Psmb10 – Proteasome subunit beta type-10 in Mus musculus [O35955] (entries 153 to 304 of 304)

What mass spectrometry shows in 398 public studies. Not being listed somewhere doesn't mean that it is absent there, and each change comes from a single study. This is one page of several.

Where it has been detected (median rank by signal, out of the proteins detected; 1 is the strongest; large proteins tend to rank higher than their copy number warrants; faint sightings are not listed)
• left atrium [#2800 of 5300 (2 studies, 2200 to 3400)]
• neuroblastoma tumor [#3500 of 8200 (2 studies, 1900 to 5100)]
• stomach [#3400 of 7700 (3 studies, 2600 to 3700)]
• embryonic fibroblasts [#3500 of 8200 (3 studies, 650 to 4200)]
• heart [#2800 of 4900 (11 studies, middle half 2300 to 3700)]
• dorsal root ganglion [#3800 of 8800 (2 studies, 3500 to 4100)]
• submandibular gland [#2500 of 3900 (1 study)]
• alveolar type 2 cells [#2600 of 3700 (1 study)]
• ovary [#3500 of 6900 (2 studies, 3100 to 3800)]
• skeletal muscle [#3300 of 6100 (2 studies, 2300 to 4300)]
• cortical astrocytes [#3400 of 6500 (1 study)]
• diaphragm [#3300 of 6100 (1 study)]
• NIH-3T3 cells [#3300 of 6200 (2 studies, 3000 to 3700)]
• kidney [#3300 of 5900 (15 studies, middle half 3000 to 4000)]
• colon (Mus musculus with Citrobacter rodentium) [#3000 of 4700 (1 study)]
• quadriceps muscle [#2800 of 4000 (1 study)]
• mast cells [#3500 of 6600 (1 study)]
• nucleus pulposus [#2900 of 4300 (1 study)]
• colon epithelium (Mus musculus with Citrobacter rodentium) [#3500 of 6300 (1 study)]
• forebrain [#3900 of 7600 (1 study)]
• heart left ventricle [#3200 of 5000 (1 study)]
• bEnd.3 cells [#3300 of 5300 (2 studies)]
• ML-1 cells [#3800 of 7000 (1 study)]
• MH22a cells [#3700 of 6300 (1 study)]
• astrocytes [#3900 of 6800 (2 studies, 3400 to 4300)]
• thoracic aorta [#4300 of 7900 (1 study)]
• podocytes [#4200 of 7400 (1 study)]
• cerebral cortex [#4200 of 7100 (4 studies, 3500 to 5700)]
• NSC-34 cells [#3900 of 6300 (1 study)]
• pancreas [#4500 of 7400 (2 studies, 4300 to 4700)]
• testis [#5100 of 8400 (3 studies, 5000 to 5400)]
• brain [#4900 of 7400 (5 studies, 2500 to 6400)]
• lung fibroblasts [#4900 of 7100 (1 study)]
• mammary xenograft tumor (Homo sapiens with Mus musculus) [#5700 of 8300 (1 study)]

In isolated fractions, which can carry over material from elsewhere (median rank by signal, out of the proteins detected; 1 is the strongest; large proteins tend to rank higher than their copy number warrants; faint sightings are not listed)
• bone marrow, cytoplasm [#340 of 7300 (1 study)]
• bone marrow neutrophils, neutrophil extracellular traps [#510 of 4600 (1 study)]
• cytotoxic T cells, culture medium [#260 of 1000 (1 study)]
• macrophages, ribosomes [#340 of 1400 (1 study)]
• gonadal white adipocytes, culture medium [#980 of 6900 (1 study)]
• bone marrow neutrophils, neutrophil extracellular traps (Mus musculus with SFTS virus) [#840 of 4200 (1 study)]
• brain microvessels, microvascular fragments [#1300 of 9100 (1 study)]
• lung, extracellular vesicles [#770 of 2600 (1 study)]
• MH-S cells, extracellular vesicles [#990 of 4300 (1 study)]
• bone marrow, membranes [#1600 of 8500 (1 study)]

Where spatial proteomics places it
• cytoplasm [liver]

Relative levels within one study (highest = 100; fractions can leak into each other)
• glomerular endothelial cells 100, mesangial cells 37, podocytes 27
• spleen 100, lung 36, thymus 30
• microglia 100, cultured microglia 61, BV-2 cells 20
• hippocampus 100, cerebral cortex 29
• liver 100, kidney 57, brain 27
• small intestine 100, subcutaneous white adipose tissue 72, spleen 59, lung 58, down to brain 7
• dorsal root ganglion 100, sciatic nerve 90, paw skin 41
• fractions of 4T1 cells: 2800 g pellet 100, small extracellular vesicles 86, large extracellular vesicles 83, blebbisomes 27, down to motile vesicles 22

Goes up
• mouse Ba/F3 cells expressing FLT3-ITD with the insertion in the tyrosine kinase domain; quizartinib (24 h) vs untreated: 1.6x (n=4)
• blood plasma of haptoglobin-knockout mice; 5 days after Trypanosoma brucei brucei infection vs before infection, in haptoglobin-knockout mice: 3.7x (n=4)
• blood plasma of C57BL/6 (Black) mice; 12 days after Trypanosoma brucei brucei infection vs before infection, in control Black mice: 2.2x (n=3)
• blood plasma of haptoglobin-knockout mice; 12 days after Trypanosoma brucei brucei infection vs before infection, in haptoglobin-knockout mice: 4.3x (n=3)
• serum of mice; H. pylori gavage (4 weeks) vs water gavage: 2.3x (n=6)
• bone marrow-derived macrophages from mice; LPS (24 h) vs untreated, wild type: 1.6x (n=3)
• bone marrow-derived macrophages from mice; LPS (48 h) vs untreated, wild type: 1.6x (n=3)
• conditioned medium (secretome) of cultured wild-type mouse bone marrow-derived macrophages; M1 polarisation vs M0, wild-type macrophages: 2.1x (n=4)
• brown adipose tissue of mice; Emc3 knockout vs floxed control: 1.7x (n=3)
• corpus callosum of mice; lysolecithin lesion at 14 dpi vs no injection: quantified only in 14 dpi (n=5)
• distal colon of mice; treated vs untreated: 1.8x (n=8)
• mouse embryonic stem cells (E14TG2a) differentiated towards epiblast-like cells; 48 h of epiblast-like cell induction vs untreated: quantified only in 48 h (n=4)
• mouse embryonic stem cells (E14TG2a) differentiated towards epiblast-like cells; 72 h of epiblast-like cell induction vs untreated: quantified only in 72 h (n=4)
• mouse E14Tg2a embryonic stem cells; epiblast-like stem cells (72 h) vs 2iL ground state: quantified only in EpiLSC (n=3)
• epiblast-like cells differentiated for 48 h from mouse J1 embryonic stem cells vs naive mouse J1 embryonic stem cells cultured in 2i/LIF; epiblast-like cells (48 h differentiation) vs naive embryonic stem cells, both wild type: 8.6x (n=3)
• forepaws of mice; RDEB vs wild type, 10 weeks old: 5.1x (n=3)
• mouse embryonic stem cell-derived gastruloids; 48 h vs 0 h: quantified only in 48 h (n=3)
• heart tissue of mice; heterozygous Chchd10 mutant knock-in vs wild type: 1.5x (n=4)
• immortalized adult-derived mouse microglial (IMG) cells; LPS (24 h) vs untreated, in wild type cells: 1.7x (n=3)
• immortalized bone-marrow-derived macrophages from mice; Pam3CSK4 priming then transfected Kdo2-lipid A vs untreated: 1.7x (n=3)
• intestinal epithelial cells isolated from the colon of mice; wild-type Citrobacter rodentium infection vs uninfected: 1.5x (n=2)
• mini-gut organoids grown from mouse Lgr5+ intestinal stem cells in Matrigel; differentiated enterocyte-like state (Wnt inhibition with IWP-2) vs crypt-like state (Wnt stimulation with CHIR99021): 2.2x (n=3)
• mini-gut organoids grown in Matrigel from mouse Lgr5+ intestinal stem cells; differentiated (Wnt inhibition, IWP-2) vs crypt-like (Wnt stimulation, CHIR99021): 2.2x (n=3)
• small intestinal organoids from VillinCreER T2 Cdk8 flox/flox Cdk19 knockout mice; 4-OHT-induced Cdk8 deletion (Cdk8/19 knockout) vs ethanol vehicle: 1.8x (n=3)
• kidney of adult mice; unilateral ureteral obstruction vs sham operation: quantified only in UUO (n=5)
• kidney of C57BL/6J mice; 4 weeks vs 1 week of age: 1.6x (n=10)
• kidney of adult male C57BL/6 mice; sepsis-associated acute kidney injury vs sepsis without kidney injury, both 24 h after LPS: 2x (n=6)
• kidney of male mice; ischemia-reperfusion injury vs sham, both on methionine-deprived diet: 1.6x (n=3)
• kidney of mice with hepatocyte-specific Uox deletion and control mice; liver-specific Uox knockout vs control: 2.2x (n=6)
• livers of 5-week-old HyD-LIR flox/flox mice; hepatocyte-specific HyD-LIR-Venus expression (Alb-Cre) vs HyD-LIR flox/flox control without Cre: 2.6x
• liver of mice; CDAHFD vs regular chow: 1.5x (n=6)
• liver of mice fed a choline-deficient, L-amino acid-defined, high-fat diet; CGI-58 ASO vs control ASO, both on CDAHFD: 1.6x (n=6)
• liver of mice; HPRT1 DsiRNA lipid nanoparticles vs no lipid nanoparticles, wild type: 2x (n=3)
• liver of mice; HPRT1 DsiRNA lipid nanoparticles vs no lipid nanoparticles, LDLR knockout: 2.2x (n=3)
• liver of adult male C57BL/6J mice; high-fat diet vs normal chow diet: 2.2x (n=2)
• liver of Ldlr-deficient mice; high-fat diet vs regular chow diet, 3 months: 3.7x (n=6)
• liver of Ldlr-deficient mice; high-fat diet vs regular chow diet, 6 months: 2.5x (n=6)
• liver of mice; liver-specific Lonp1 knockout vs wild type: 1.6x (n=3)
• cytoplasmic fraction of livers from 3-month-old C57BL/6 mice; hepatocyte-specific Atg7 knockout vs control: 6.1x
• liver of adult male CD2F1 mice; C26 tumour-bearing cachexia vs PBS control, both vehicle-treated: 1.9x (n=4)
• quiescent primary lung fibroblasts from mice, grown to confluence in culture; 32 °C vs 37 °C, both in 350 mOsm/l medium: 1.4x (n=2)
• mouse macrophages in culture; Neisseria OMVs (50 µg/mL, 24 h) vs PBS: 1.9x (n=3)
• macrophages differentiated in culture from mouse Hoxb8 progenitors with M-CSF; LPS (100 ng/ml, 24 h) vs untrained: 1.9x (n=4)
• macrophages differentiated in culture from mouse Hoxb8 progenitors with M-CSF; poly(I:C) (10 µg/ml, 24 h) vs untrained: 2.8x (n=4)
• matrix vesicles isolated from extracellular matrix of MC3T3-E1 mouse osteoblast cultures; day 21 vs day 7 of osteogenic differentiation: 1.7x (n=3)
• neural retina of mice at postnatal day 18; rd10 (vehicle-treated) vs normal C57BL/6J: quantified only in rd10 vehicle (n=4)
• pancreas of mice; cerulein-induced acute pancreatitis vs sham: 2.7x (n=6)
• primary hepatocytes isolated from liver of adult male C57BL/6NTac mice and 2D-cultured vs liver of adult male C57BL/6NTac mice; 24 h 2D culture of primary hepatocytes vs whole liver: 2.4x (n=8)
• proximal colon of mice; treated vs untreated: 1.6x (n=8)
• phagosomes isolated from RAW264.7 mouse macrophages; IFN-γ activation vs resting: 2.6x (n=3)
• RAW264.7-Dox-Cas9 mouse macrophage cells with Cas9 induced by doxycycline; Psmb7 knockout vs ROSA control knockout, untreated: 1.6x (n=3)
• RAW264.7-Dox-Cas9 mouse macrophage cells with Cas9 induced by doxycycline; LPS vs untreated, in ROSA control knockout cells: 2x (n=3)
• spleen of C57BL/6J mice; 4 weeks vs 1 week of age: 2.8x (n=10)
• in vitro differentiated Th17 T cells from mouse; Stat3 S727 mutant vs wild type: 1.7x (n=4)

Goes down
• primary B cells from mouse lymph nodes; activated vs naive: 1.8x (n=3)
• B cells purified from lymph nodes of adult C57BL/6 mice; anti-IgM (40 h) vs naive: 2.2x (n=3)
• B cells purified from lymph nodes of adult C57BL/6 mice; anti-IgM + anti-CD40 (40 h) vs naive: 2.1x (n=3)
• B cells purified from lymph nodes of adult C57BL/6 mice; anti-IgM + anti-CD40 + IL-4 (40 h) vs naive: 2.3x (n=3)
• B cells purified from lymph nodes of adult C57BL/6 mice; anti-IgM + IL-4 (40 h) vs naive: 2x (n=3)
• primary CD4+ T cells from mice transduced with an empty vector; CD3/CD28 activation for 24 h vs non-stimulated, empty vector: 1.9x (n=4)
• primary CD4+ T cells from mice transduced with an empty vector; CD3/CD28 activation for 48 h vs non-stimulated, empty vector: 2.3x (n=4)
• CD8+ T cells from wild-type mice; CD3/CD28 stimulation for 48 h vs not stimulated, Foxk1 knockout: 2.5x (n=4)
• EpCAM+ colonic epithelial cells sorted from distal colon of C57BL/6 mice; CRM12 C. rodentium-attached cells (6 dpi) vs uninfected: 1.3x (n=3)
• mouse embryonic stem cell-derived gastruloids; 72 h vs 0 h: 2.6x (n=3)
• mouse embryonic stem cell-derived gastruloids; 120 h vs 0 h: quantified only in 0 h (n=3)
• mouse Hepa1-6 hepatoma cells; 6-AN/Cys@ZIF-8 (24 h) vs untreated: 1.9x (n=4)
• neutrophils differentiated from mouse Hoxb8 cells for 4 days vs mouse Hoxb8 cell-derived progenitors, before differentiation; day 4 neutrophils vs day 0 progenitors, control cells: 2x (n=3)
• inguinal white adipose tissue of adult male C57BL/6J mice; high-fat diet-induced obesity vs chow-fed control: 1.9x (n=5)
• liver of C57BL/6J mice; 4 weeks vs 1 week of age: 1.7x (n=10)
• mouse MBEC4 brain microvascular endothelial cells; low arginine vs normal arginine medium, both with DMSO: 2.5x (n=3)
• mouse MBEC4 brain microvascular endothelial cells; low arginine vs normal arginine medium, both with GCN2iB: 2x (n=3)
• naive CD4+ T cells purified from spleens of mice; 24 h activation with anti-CD3/CD28 vs resting, young mice: 2.6x (n=3)
• NIH 3T3 mouse fibroblasts embedded in 3D collagen type I matrices; anoxia vs normoxia, both in soft collagen matrix: 2.6x (n=3)
• sorted male germ cells from mouse testis; zygotene vs leptotene spermatocytes: 1.7x (n=3)
• subcutaneous white adipose tissue of male C57BL/6J mice; cold (5 °C) vs thermoneutral (30 °C), 3 weeks: 1.7x (n=5)
• murine T cells; hypoxia vs normoxia, wild type: 1.6x (n=4)

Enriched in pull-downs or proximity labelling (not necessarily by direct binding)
• biotinylated proteins captured from hippocampal CA1 pyramidal neurons of mice; Homer1 intrabody-TurboID vs control TurboID: quantified only in Homer1-TurboID (n=4)
• pull-downs with avidin beads from mouse liver lysate; RACK2 pull-down vs beads without RACK2: 9.8x (n=2)

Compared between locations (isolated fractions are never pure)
• extracellular vesicles from mouse 4T1 breast cancer cells; MoVes vs small EVs: 3.5x lower (n=3)
• extracellular vesicles from mouse 4T1 breast cancer cells; MoVes vs large EVs: 4.2x lower (n=3)
• Mus musculus; cTECs vs mTECs: 1.3x higher (n=3)
• Mus musculus; kidney vs brain: 2.1x higher (n=2)
• Mus musculus nuclear extract; kidney vs liver, ZT4: 2.3x lower (n=3)
• Mus musculus nuclear extract; kidney vs liver, ZT7: 2.6x lower (n=3)
• Mus musculus nuclear extract; kidney vs liver, ZT10: 3.1x lower (n=3)
• Mus musculus; abscess vs cortex, 4 days post infection: 3.2x higher (n=3)
• Mus musculus; liver vs brain: 3.7x higher (n=2)
• Mus musculus; lung vs kidney: quantified only in lung (n=3)
• Mus musculus membranes; lung vs liver: 3.4x higher (n=3)
• Mus musculus nuclear extract; lung vs liver, ZT7: 2x higher (n=3)
• Mus musculus; mesangial cells vs endothelial cells: 2.7x lower (n=5)
• Mus musculus; podocytes vs endothelial cells: 3.8x lower (n=5)
• Mus musculus T-cell blasts; TIS vs parental cell lysate: 2x lower (n=3)
• Mus musculus T-cell blasts; exosomes vs parental cell lysate: 1.6x lower (n=3)
• Mus musculus; thymus vs spleen: 3.8x lower (n=3)

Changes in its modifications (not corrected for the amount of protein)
• S22 phosphorylation (O35955): mouse 3T3-L1 adipocytes differentiated in culture; TNF vs untreated, both insulin-stimulated: 3.2x higher (n=4)
• S22 phosphorylation (O35955): mouse 3T3-L1 adipocytes differentiated in culture; TNF vs untreated, both unstimulated: 4.3x higher (n=4)
• S229 phosphorylation (O35955): mouse 3T3-L1 adipocytes differentiated in culture; TNF vs untreated, both unstimulated: 8.3x higher (n=4)
• S229 phosphorylation (O35955): mouse Ba/F3 pro-B cells expressing JAK2; ruxolitinib and EPO vs EPO alone, wild-type JAK2: 5.3x lower (n=4)